## URGT2 – UDP-rhamnose/UDP-galactose transporter 2 in Arabidopsis thaliana

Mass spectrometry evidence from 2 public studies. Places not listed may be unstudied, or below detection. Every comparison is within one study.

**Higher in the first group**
10 mM KNO3 vs 1 mM KNO3, in Col-0 wild type, in roots of 11-day-old Arabidopsis thaliana seedlings: 11x (n=4)

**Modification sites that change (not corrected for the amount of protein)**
K3 ubiquitination (K-ε-GG) (Q9LPU2): dexamethasone (10 µM, 6 h, VND7 induction) vs mock, in VND7-VP16-GR line, in 10-day-old Arabidopsis thaliana seedlings: 6.3x higher (n=4)
K330 ubiquitination (K-ε-GG) (Q9LPU2): dexamethasone (10 µM, 6 h, VND7 induction) vs mock, in VND7-VP16-GR line, in 10-day-old Arabidopsis thaliana seedlings: 2.5x higher (n=4)
K347 ubiquitination (K-ε-GG) (Q9LPU2): dexamethasone (10 µM, 6 h, VND7 induction) vs mock, in VND7-VP16-GR line, in 10-day-old Arabidopsis thaliana seedlings: 2.5x higher (n=4)